SAUSA300_0328 – lipoate--protein ligase in Staphylococcus aureus

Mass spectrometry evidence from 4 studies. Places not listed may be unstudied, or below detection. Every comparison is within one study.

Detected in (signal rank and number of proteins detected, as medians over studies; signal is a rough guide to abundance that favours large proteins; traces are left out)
cultured cells  no. 1300 of 1900 (2 studies, 1200 to 1300)

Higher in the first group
500 µM 2,2-dipyridyl (6 h) vs untreated [Staphylococcus aureus USA300 LAC wild-type cells grown in TSB]: 2.8-fold (n=3)
growth on bovine serum vs growth on BHI [Staphylococcus aureus JE2 (MRSA) cultures grown on agar]: quantified only in Serum (n=5)
growth in milk vs growth on BHI [Staphylococcus aureus JE2 (MRSA) cultures grown on agar]: quantified only in Milk (n=5)
growth in milk vs growth on bovine serum [Staphylococcus aureus JE2 (MRSA) cultures grown on agar]: 2-fold (n=5)

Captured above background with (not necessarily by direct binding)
6 µM L15 probe vs DMSO [Staphylococcus aureus USA300 Lac (JE2) cells, UV-irradiated, biotin-clicked and streptavidin-enriched]: 2.8-fold (n=4)